GLO4, Hydroxyacylglutathione hydrolase, mitochondrial, Saccharomyces cerevisiae

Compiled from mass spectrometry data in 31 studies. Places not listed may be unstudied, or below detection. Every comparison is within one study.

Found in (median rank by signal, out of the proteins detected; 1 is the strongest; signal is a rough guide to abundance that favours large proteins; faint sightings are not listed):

• cultured cells: no. 1700 of 3900 (26 studies, middle half 1200 to 2000)

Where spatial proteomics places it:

• mitochondrion: yeast cells

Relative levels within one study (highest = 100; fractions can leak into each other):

• fractions of cultured cells: 30 kDa filter retentate 100, 50 kDa filter retentate 12

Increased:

• wild-type Saccharomyces cerevisiae cells grown in SCD medium | tunicamycin (4 h) vs untreated | 3.4× (n=4)
• Saccharomyces cerevisiae chemostat cultures at dilution rate 0.2 per hour | nitrogen limitation (C/N 30) vs carbon limitation | 2.7× (n=2)
• Saccharomyces cerevisiae chemostat cultures at dilution rate 0.2 per hour | nitrogen limitation (C/N 50) vs carbon limitation | 3.6× (n=2)
• Saccharomyces cerevisiae chemostat cultures at dilution rate 0.2 per hour | nitrogen limitation (C/N 115) vs carbon limitation | 4.1× (n=2)
• clarified lysate of Saccharomyces cerevisiae BY4742 cells from log-phase culture | desiccated and rehydrated soluble fraction vs total lysate | 1.9× (n=3)
• haploid Saccharomyces cerevisiae cells grown in SCD medium | prior heat shock vs no heat shock, 1 h glucose starvation | 1.7× (n=4)
• haploid Saccharomyces cerevisiae cells grown in SCD medium | prior heat shock vs no heat shock, 20 h glucose starvation | 1.9× (n=4)